Title: Cyanate hydratase (CYN) in Arabidopsis thaliana

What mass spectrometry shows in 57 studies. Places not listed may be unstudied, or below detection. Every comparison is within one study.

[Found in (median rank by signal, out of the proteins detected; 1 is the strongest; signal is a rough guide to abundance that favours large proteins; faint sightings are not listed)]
  seed | #700 of 7800 (1 study)
  dry seed | #440 of 2800 (1 study)
  leaf trichomes | #360 of 940 (1 study)
  cultured cells | #830 of 3500 (3 studies, 570 to 1700)
  leaf epidermis | #910 of 3700 (1 study)
  leaf epidermis (Arabidopsis thaliana with Fusarium graminearum) | #1000 of 3600 (1 study)
  leaf | #910 of 2800 (11 studies, middle half 670 to 1300)
  cell suspension culture | #1300 of 4800 (1 study)
  seedling | #1200 of 3900 (20 studies, middle half 970 to 1400)
  root | #1400 of 4800 (7 studies, 520 to 2100)
  shoot | #1400 of 4400 (5 studies, 1000 to 2500)
  embryo | #940 of 1900 (1 study)
  whole plant | #1500 of 4600 (5 studies, 410 to 1900)
  rosette | #1400 of 3800 (3 studies, 1100 to 1700)
  seedling (Arabidopsis thaliana with Actinacidiphila bryophytorum) | #1400 of 2400 (1 study)
  seedling (Arabidopsis thaliana with Actinacidiphila cocklensis) | #1400 of 2400 (1 study)

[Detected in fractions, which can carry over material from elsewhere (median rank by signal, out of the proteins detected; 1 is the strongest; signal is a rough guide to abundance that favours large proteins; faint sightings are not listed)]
  leaf apoplast, apoplastic fluid | #250 of 1800 (1 study)
  leaf apoplast, apoplastic fluid (Arabidopsis thaliana with Albugo laibachii) | #280 of 2000 (1 study)
  leaf apoplast, apoplastic fluid (Arabidopsis thaliana with Albugo candida) | #400 of 2000 (1 study)
  cell suspension culture, soluble fraction | #760 of 6000 (1 study)
  hypocotyl, cytosol | #570 of 2900 (1 study)
  seed, monosomes | #1200 of 6300 (1 study)

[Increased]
  imbibed (48 h) vs after-ripened seeds, monosomal fraction, in seeds of Arabidopsis thaliana accession Cvi-0: 2.7-fold (n=3)
  Cvi-0 vs Col-0, imbibed seeds, monosomal fraction, in seeds of Arabidopsis thaliana accession Cvi-0 vs seeds of Arabidopsis thaliana accession Col-0: 4.8-fold (n=3)
  150 mM NaCl for 2 days vs untreated, in Col-0, in seedlings of Arabidopsis thaliana Col-0: 1.5-fold (n=3)
  carbon starvation vs control with carbon, in Arabidopsis thaliana Col-0 plants: 1.6-fold (n=4)
  nitrogen starvation vs control with nitrogen, in Arabidopsis thaliana Col-0 plants: 1.6-fold (n=4)
  nitrogen starvation vs control with nitrogen, in atg5 knockout, in Arabidopsis thaliana plants: 1.8-fold (n=4)
  nitrogen starvation vs control with nitrogen, in atg7 knockout, in Arabidopsis thaliana plants: 1.9-fold (n=4); this study has 2 more such comparisons

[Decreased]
  phosphate vs phosphate-starved, in Arabidopsis thaliana suspension cell cultures: 1.7-fold (n=4)